Cohesin subunit scc-3 (scc-3), Caenorhabditis elegans [Q19555]

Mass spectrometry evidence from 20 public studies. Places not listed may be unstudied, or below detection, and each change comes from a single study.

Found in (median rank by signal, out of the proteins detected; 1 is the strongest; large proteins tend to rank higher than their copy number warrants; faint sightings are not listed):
- L4 larva: #1600 of 6000 (1 study)
- gonad: #1100 of 2500 (1 study)
- embryo: #1000 of 1900 (1 study)
- young adult: #1700 of 5200 (2 studies, 1500 to 2000)
- whole animal: #2500 of 5000 (3 studies, 1600 to 2500)
- whole organism: #2500 of 4800 (4 studies, 1700 to 2600)
- dauer larva: #2000 of 3100 (1 study)
- larva: #2100 of 3300 (1 study)
- whole body: #2900 of 5200 (4 studies, 2000 to 3600)

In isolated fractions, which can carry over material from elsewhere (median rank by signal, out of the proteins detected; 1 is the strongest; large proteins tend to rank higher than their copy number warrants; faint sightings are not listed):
- whole-animal lysate, insoluble fraction: #790 of 2700 (1 study)
- whole animal, insoluble fraction: #1100 of 3900 (1 study)

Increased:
- adult day 10 vs adult day 5 [single whole adult Caenorhabditis elegans worms]: quantified only in Day 10 (n=10)
- day 6 vs day 0, wild type [insoluble protein aggregates from Caenorhabditis elegans]: 2.6x (n=3)
- day 15 vs day 1 of adulthood, wild type [whole adult C. elegans worms]: 2.1x (n=4)

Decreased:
- added Sip1 vs no added chaperone [soluble fraction of lysate from non-synchronized hsp-17 deletion Caenorhabditis elegans heated at 37 °C]: 2.7x (n=4)
- daf-2(e1370) vs wild type, both at day 15 of adulthood [whole adult C. elegans worms]: 2.2x (n=4)

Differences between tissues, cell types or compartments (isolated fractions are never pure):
- gonad vs intestine, tissue pooled from five worms [Caenorhabditis elegans]: 43x higher (n=4)